# Methionine import ATP-binding protein MetN (metN) in Clostridioides difficile

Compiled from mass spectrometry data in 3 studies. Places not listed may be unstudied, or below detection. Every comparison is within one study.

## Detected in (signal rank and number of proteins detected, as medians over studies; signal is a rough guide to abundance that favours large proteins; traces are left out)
  cultured cells; rank 880 of 1900 (1 study)
  cultured cells (Clostridioides difficile with Agathobacter rectalis); rank 1100 of 1700 (1 study)

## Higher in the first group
  Clostridioides difficile ATCC 9689 cells grown in RCM medium in a transwell bottom chamber | co-culture with Bifidobacterium longum (separated by transwell membrane, 10 h) vs monoculture | 2.8-fold (n=4)

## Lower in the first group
  spores of Clostridioides difficile 630 vs vegetative cells of Clostridioides difficile 630 grown in culture | spores vs vegetative cells | 4-fold (n=3)